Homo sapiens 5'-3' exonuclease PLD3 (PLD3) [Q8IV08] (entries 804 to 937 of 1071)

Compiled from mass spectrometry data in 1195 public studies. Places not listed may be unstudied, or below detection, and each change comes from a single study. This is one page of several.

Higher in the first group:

- MG132 vs DMSO in cysteine-free medium — human HEK293T cells — 1.9× (n=4)
- cysteine-free vs cysteine-containing medium, LRRC58 siRNA — human HEK293T cells — 1.9× (n=3)
- 14 days on 2D polystyrene vs day 0 — CD34-positive hematopoietic stem cells from mobilized peripheral blood of healthy donors, expanded in vitro — 1.7× (n=4)
- day 12 of hepatogenic differentiation vs day 0 undifferentiated — human induced pluripotent stem cells undergoing hepatogenic differentiation — 2× (n=4)
- MG132 (from 2 h after infection) vs no MG132, in vaccinia virus infection at 12 h — human HFFF-TERT fibroblasts — 1.7× (n=3)
- sodium butyrate (0.5 mM, 5 days) vs undifferentiated — human HL-60 clone 15 cells — 3.6× (n=4)
- sodium butyrate plus IL-5 (5 days) vs undifferentiated — human HL-60 clone 15 cells — 3.2× (n=4)
- miR-940 overexpression vs control pre-miR transfection — human HT-1080 fibrosarcoma cells — 2× (n=4)
- PHD2 and GSTP1 double knockout vs control — human HT29 colorectal cancer cells — 2.9× (n=3)
- 50 µM mitragynine (24 h) vs DMSO vehicle — human HT-29 colorectal adenocarcinoma cells — 1.5× (n=5)
- 10 mM FAC vs untreated — human Huh7 hepatoma cells — 1.6× (n=4)
- PHLDA1 silencing vs control shRNA — human IMR-32 neuroblastoma cells stably transduced with shRNA lentivirus — 2.1× (n=5)
- Ngn2-induced neurons (18 days) vs hiPSCs — human hiPSC-derived Ngn2-induced neurons vs human hiPSCs — 2× (n=2)
- day 1 vs day 0 of neuronal differentiation — H9 human embryonic stem cells differentiating into induced neurons by NGN2 induction — 2.2× (n=2)
- day 2 vs day 0 of neuronal differentiation — H9 human embryonic stem cells differentiating into induced neurons by NGN2 induction — 4.8× (n=2)
- day 4 vs day 0 of neuronal differentiation — H9 human embryonic stem cells differentiating into induced neurons by NGN2 induction — 3.4× (n=2)
- day 6 vs day 0 of neuronal differentiation — H9 human embryonic stem cells differentiating into induced neurons by NGN2 induction — 2.1× (n=2); this study has 4 more such comparisons
- 9 days of differentiation vs undifferentiated iPSCs — human iPSC-derived NGN2-induced glial-free excitatory neurons (igNeurons) differentiated from iPSCs — 3.4× (n=3)
- day 40 neurons vs undifferentiated iPSCs — human iPSC-derived NGN2-induced glial-free excitatory neurons (igNeurons) differentiated from iPSCs — 3.2× (n=3)
- day 7 of neuronal induction vs undifferentiated iPSCs — human iPSC-derived cells carrying doxycycline-inducible NGN2, cultured feeder-free — 6.4× (n=3)
- day 14 of neuronal induction vs undifferentiated iPSCs — human iPSC-derived cells carrying doxycycline-inducible NGN2, cultured feeder-free — 5.4× (n=3)
- iPSC 201B7 vs parental dermal fibroblasts — human induced pluripotent stem cells 201B7 vs human dermal fibroblasts HDF1388 in culture — 2.2× (n=3)
- aneurysm tissue without thrombus vs control aorta — infrarenal abdominal aorta tissue from human adults — 4.3× (n=5)
- day 17 of differentiation vs day 0 — human induced pluripotent stem cells differentiated into keratinocytes in culture — 2.6× (n=5)
- day 3 of neuronal differentiation vs undifferentiated iPSCs — human KOLF2.1J iPSCs differentiated into neurons in culture — 9× (n=5)
- day 7 of neuronal differentiation vs undifferentiated iPSCs — human KOLF2.1J iPSCs differentiated into neurons in culture — 4.1× (n=5)
- day 10 of neuronal differentiation vs undifferentiated iPSCs — human KOLF2.1J iPSCs differentiated into neurons in culture — 3.4× (n=5)
- day 14 of neuronal differentiation vs undifferentiated iPSCs — human KOLF2.1J iPSCs differentiated into neurons in culture — 4× (n=5); this study has 2 more such comparisons
- day 3 vs day 0 of doxycycline-induced NGN3 differentiation — human NGN3-inducible iPSC-derived neurons (NGN3m line) differentiated in culture — 2.7× (n=3)
- day 5 vs day 0 of doxycycline-induced NGN3 differentiation — human NGN3-inducible iPSC-derived neurons (NGN3m line) differentiated in culture — 3.1× (n=3)
- day 13 of differentiation vs day 0 iPSCs — human Ff-I01 iPSCs differentiated into hepatocyte-like cells in 2D culture — 1.7× (n=3)
- day 17 of differentiation vs day 0 iPSCs — human Ff-I01 iPSCs differentiated into hepatocyte-like cells in 2D culture — 7.2× (n=2)
- day 21 of differentiation vs day 0 iPSCs — human Ff-I01 iPSCs differentiated into hepatocyte-like cells in 2D culture — 2.9× (n=3)
- pitavastatin (24 h) vs DMSO, in BRAF-inhibitor resistant cells — human K029A melanoma cells — 1.5× (n=3)
- pitavastatin (24 h) vs DMSO, in LacZ-expressing cells — chronically BRAF-inhibitor adapted human K029A melanoma cells — 1.4× (n=3)
- severe alcohol-related hepatitis vs healthy liver — RIPA-soluble protein fraction of human liver tissue — 9.1× (n=11)
- severe alcohol-related hepatitis vs alcohol-related cirrhosis — RIPA-soluble protein fraction of human liver tissue — 10× (n=12)
- severe alcohol-related hepatitis vs healthy liver — RIPA-insoluble protein fraction of human liver tissue — quantified only in Alcoholic hepatitis (n=11)
- day 15 of differentiation vs day 0, wild type — human LUHMES cells differentiated towards neurons in culture — 4.3× (n=3)
- CL1-5 cell line vs CL1-0 cell line — membrane proteins from human lung adenocarcinoma cell lines — 2× (n=3)
- M1 macrophages vs monocytes — monocyte-derived myeloid cells from healthy human blood donors vs monocytes from healthy human blood donors — 9.1× (n=3)
- M2 macrophages vs monocytes — monocyte-derived myeloid cells from healthy human blood donors vs monocytes from healthy human blood donors — 8.7× (n=3)
- TGF-β1 (10 days) vs untreated — human MCF10A cells — 1.4× (n=2)
- STARD7 shRNA knockdown vs control shRNA — human MCF7 breast cancer cells — 1.5× (n=3)
- long-term estrogen-deprived (LTED) vs parental, both serum-starved and unstimulated — human MCF7 breast cancer cells — 1.5× (n=3)
- long-term estrogen-deprived (LTED) cells in their own estrogen-free medium vs parental cells in normal medium — human MCF7 breast cancer cells — 1.7× (n=3)
- NEDD4 siRNA knockdown vs control siRNA — human MDA-MB-231 breast cancer cells — 1.3× (n=3)
- palbociclib (7 days) vs DMSO, in serum-containing medium — human MDA-MB-231 breast cancer cells — 3.5× (n=2)
- palbociclib (7 days) vs DMSO, serum-free medium for the last 24 h — human MDA-MB-231 breast cancer cells — 2.9× (n=3)
- palbociclib (7 days) vs DMSO — serum-free culture medium of human MDA-MB-231 breast cancer cells — 1.7× (n=3)
- MDA-MB-231 triple-negative breast cancer cells vs non-tumorigenic MCF-10A cells — human MDA-MB-231 breast cancer cells vs human MCF-10A breast epithelial cells — 3.3× (n=9)
- formalin-fixed paraffin-embedded vs fresh frozen preservation — WHO grade I meningioma tumour tissue from patients — 1.7× (n=8)
- dexamethasone plus spironolactone 10 µM vs solvent control — human MM1.S multiple myeloma cells — 1.5× (n=4)
- PMA (96 h) vs untreated — human MO3.13 oligodendroglial cell line — 1.6× (n=3)
- 100 nM crenolanib vs DMSO control — human MOLM-14 acute myeloid leukemia cells — 1.6× (n=3)
- crenolanib plus HPI-1 combination vs DMSO control — human MOLM-14 acute myeloid leukemia cells — 1.7× (n=3)
- 10 nM crenolanib plus 50 nM HPI-1 vs DMSO control — extracellular vesicles secreted by human MOLM-14 acute myeloid leukemia cells — 1.3× (n=3)
- extracellular ORF8 (48 h) vs mock — human monocyte-derived M1 macrophages (M-CSF differentiated, then LPS and IFN-γ for 2 days) — 1.6× (n=3)
- differentiation time point 10 vs time point 1 — human iPSC-derived patterned motor neurons — 2.5× (n=2)
- CAF-induced MDSC vs immature dendritic cells — monocyte-derived myeloid cells from healthy human blood donors — 2.4× (n=3)
- differentiation medium vs proliferation medium — immortalized human skeletal muscle cells (7304.1 line) in differentiation medium vs immortalized human skeletal muscle cells (7304.1 line) in proliferation medium — 1.6× (n=3)
- DOT1L inhibitor plus EZH2 inhibitor vs DMSO — human OCI-Ly18 diffuse large B cell lymphoma cells — 1.9× (n=4)
- DOT1L inhibitor plus EZH2 inhibitor vs DMSO — human OCI-Ly8 diffuse large B cell lymphoma cells — 1.5× (n=4)
- MEK inhibitor (72 h) vs DMSO — human high-grade serous ovarian cancer cells — 1.5× (n=3)
- RMC-7977 (24 h) vs DMSO — human PANC-1 pancreatic cancer cells — 1.8× (n=3)
- RMC-7977 (168 h) vs DMSO — human PANC-1 pancreatic cancer cells — 2.9× (n=3)
- pancreatoblastoma vs normal — formalin-fixed paraffin-embedded pancreas tissue from people — 4× (n=9)
- pancreatic ductal adenocarcinoma vs normal — formalin-fixed paraffin-embedded pancreas tissue from people — 1.6× (n=9)
- pancreatoblastoma vs acinar cell carcinoma — formalin-fixed paraffin-embedded pancreas tissue from people — 2.9× (n=10)
- sotorasib (3 days) vs DMSO — human pancreatic ductal adenocarcinoma cells — 1.6× (n=3)
- 5 uM brequinar (24 h) vs DMSO — human PaTu-8988T pancreatic cancer cells — 1.4× (n=3)
- doxycycline-induced EWSR1-FLI1 knockdown vs untreated — human RD-ES Ewing sarcoma cells with doxycycline-inducible EWSR1-FLI1 shRNA — 1.6× (n=3)
- palbociclib 6 days vs 2 days — human RPE1 cells arrested in G1 with palbociclib — 1.5× (n=3)
- retinoic acid (7 days) vs vehicle — human SH-SY5Y neuroblastoma cells — 2.2× (n=3)
- FT671 vs DMSO, undifferentiated — human SH-SY5Y neuroblastoma cells — 2.5× (n=3)
- retinoic acid in 10% FBS for 6 days vs undifferentiated — human SH-SY5Y neuroblastoma cells — 1.9× (n=3)
- retinoic acid then retinoic acid plus TPA in 10% FBS for 6 days vs undifferentiated — human SH-SY5Y neuroblastoma cells — 1.9× (n=3)
- retinoic acid in 3% FBS for 6 days vs undifferentiated — human SH-SY5Y neuroblastoma cells — 1.6× (n=3)
- retinoic acid then retinoic acid plus TPA in 3% FBS for 6 days vs undifferentiated — human SH-SY5Y neuroblastoma cells — 1.5× (n=3)
- differentiation for 10 days vs undifferentiated, wild type — human SH-SY5Y neuroblastoma cells — 2.4× (n=3)
- doxycycline-induced EWSR1-FLI1 knockdown vs untreated — human SK-ES-1 Ewing sarcoma cells with doxycycline-inducible EWSR1-FLI1 shRNA — 1.5× (n=3)
- abrocitinib 4 weeks vs before treatment, lesional skin — skin tape strips from adults with moderate-to-severe atopic dermatitis, abrocitinib arm — 2× (n=11)
- CDS2 knockout vs control sgRNA — human SK-MEL-2 melanoma cells — 1.5× (n=4)
- DOT1L inhibitor plus EZH2 inhibitor vs DMSO — human SU-DHL-6 diffuse large B cell lymphoma cells — 1.7× (n=4)
- MZ1-resistant vs parental — human SUM159 breast cancer cells — 1.6× (n=4)
- PMA-differentiated M0 macrophages vs undifferentiated THP-1 monocytes — PMA-differentiated human THP-1 macrophages vs human THP-1 cells — 33× (n=3)
- fucoidan (50 µg/ml) vs no fucoidan, both M1-like polarized — PMA-differentiated human THP-1 macrophages — 1.7× (n=3)
- fucoidan (50 µg/ml) vs no fucoidan, both M2-like polarized — PMA-differentiated human THP-1 macrophages — 1.6× (n=3)
- CPSF6 knockdown vs non-silencing control, both at 37 °C — human U-2 OS osteosarcoma cells — 1.7× (n=4)
- CPSF6 knockdown vs non-silencing control, both at 39 °C — human U-2 OS osteosarcoma cells — 1.8× (n=4)
- TA shRNA knockdown vs no knockdown, both with doxycycline for 9 days — human WaGa Merkel cell carcinoma cells — 2.7× (n=3)
- etoposide-resistant WERI-ETOR vs parental WERI-RB1 — human WERI-RB1 retinoblastoma cells — 2.5× (n=5)

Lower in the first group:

- 22Rv1 prostate cancer cells vs benign RWPE-1 cells, both in MEM — human 22Rv1 prostate cancer cells vs human RWPE-1 benign prostate epithelial cells — 2.4× (n=3)
- CR-1-31-B (10 nM, 36 h) vs DMSO — BRAF-inhibitor-resistant human A375R melanoma cells selected with PLX4032 — quantified only in A375R DMSO (n=4)
- PR8 wild-type influenza A virus infection vs mock — human A549 cells — 1.7× (n=6)
- PR8 virus with NS1 F103/M106 infection vs mock — human A549 cells — 2.3× (n=6)
- SARS-CoV-2 infection (24 h) vs mock — human A549-ACE2 cells — 1.7× (n=4)
- SARS-CoV-2 infection (24 h) vs uninfected — human A549-ACE2 cells — 1.7× (n=2)
- Crohn's disease affected area vs control — ascending colon biopsies from pediatric patients — 2× (n=32)
- COVID-19 patients vs healthy controls — high-abundance-protein-depleted serum from adult humans — 1.4× (n=7)
- prototypic OROV BeAn infection vs mock — brain organoids derived from human induced pluripotent stem cells — 8.3× (n=3)
- novel reassortant OROV infection vs mock — brain organoids derived from human induced pluripotent stem cells — 7.8× (n=3)
- 3D culture vs 2D culture — human C3A hepatocellular carcinoma cells — 2.4× (n=3)
- SARS-CoV-2 infection (24 h) vs mock — human Calu-3 cells — 1.8× (n=3)
- alpha variant SARS-CoV-2 (3 days) vs not infected — human Calu-3 lung adenocarcinoma cells — 1.3× (n=3)
- day 25 vs day 0 of differentiation — human cerebral organoids derived from stem cells — 1.4× (n=4)
- day 43 vs day 0 of differentiation — human cerebral organoids derived from stem cells — 1.5× (n=4)
- day 70 vs day 0 of differentiation — human cerebral organoids derived from stem cells — 1.6× (n=4)
- day 120 vs day 0 of differentiation — human cerebral organoids derived from stem cells — 1.7× (n=4)
- primary colorectal cancer tumour vs normal colon tissue — formalin-fixed paraffin-embedded tissue from colorectal cancer patients — 2.1× (n=16)
- primary colorectal carcinoma vs normal adjacent mucosa — colon tissue of patients with metastatic colorectal cancer — 2.8× (n=4)
- colorectal cancer tumor vs adjacent normal tissue — colon tissue from colorectal cancer patients — 2× (n=45)
- interferon gamma (600 ng/ml, 48 h) vs DMSO vehicle control — colorectal cancer patient-derived organoid cells expanded in culture — 2× (n=3)
- colorectal adenocarcinoma vs matched benign colonic mucosa — colorectal adenocarcinoma tissue of colorectal cancer patients vs colonic mucosa of colorectal cancer patients — 3× (n=15)
- Plasmax vs DMEM culture medium — human CRL-1620 brain cancer cells — 1.9× (n=3)
- rosiglitazone vs solvent control — adipocytes differentiated in culture from stromal vascular fraction cells of human subcutaneous adipose tissue — 1.7× (n=7)
- polychromatophilic stage vs late basophilic stage — FACS-sorted erythroid cells from in vitro differentiation of human CD34+ hematopoietic stem and progenitor cells — 1.7× (n=4)
- neoplastic parenchyma vs histologically healthy acinar parenchyma — microdissected parenchymal regions of pancreas from pancreatic ductal adenocarcinoma patients — 1.7× (n=9)
- LAMP2A knockdown vs control — patient-derived human glioblastoma stem cells — 2.1× (n=4)
- BRG1 knockout after 8 months vs early time point — human HCT116 colorectal cancer cells — 1.3× (n=2)
- heat shock vs control — crude chromatin fraction of human HEK293 cells — 1.6× (n=3)
- AAV5 triple transfection (72 h) vs mock transfection — human FreeStyle 293-F (HEK293) suspension cells — 1.5× (n=3)
- ATP5MG-tFT vs ILE-Deg-tFT expression — human HEK293 Flp-In T-REx cells — 1.6× (n=4)
- BI03058451 (1 µM, 24 h) vs DMSO — human HEK293 cells — 1.6× (n=3)
- cycloheximide (100 µg/ml, 24 h) vs DMSO — human HEK293 cells — 1.6× (n=3)
- CC-885 (1 µM, 24 h) vs DMSO — human HEK293 cells — 1.5× (n=3)
- serum-free substitute vs fetal bovine serum at seeding, 1 week culture — 3D spheroids of primary human hepatocytes — 1.8× (n=4)
- serum-free substitute vs fetal bovine serum at seeding, 2 weeks culture — 3D spheroids of primary human hepatocytes — 2.3× (n=4)
- MVA infection (12 h) vs mock-infected — human HFFF-TERT telomerase-immortalised foreskin fibroblasts — 1.8× (n=2)
- MVA infection (18 h) vs mock-infected — human HFFF-TERT telomerase-immortalised foreskin fibroblasts — 2.1× (n=2)
- MVA infection with cytosine arabinoside (18 h) vs mock-infected — human HFFF-TERT telomerase-immortalised foreskin fibroblasts — 2× (n=2)
- PLD3 knockout vs wild type — human HMC3 microglia cells — quantified only in wild type (n=3)
- NCGC-6782 (1 µM, 24 h) vs DMSO — human HT-1080 cells — 1.8× (n=4)
- lesional psoriasis skin vs healthy control skin — laser-microdissected inner epidermis (excluding stratum corneum) of human skin biopsies — 1.6× (n=8)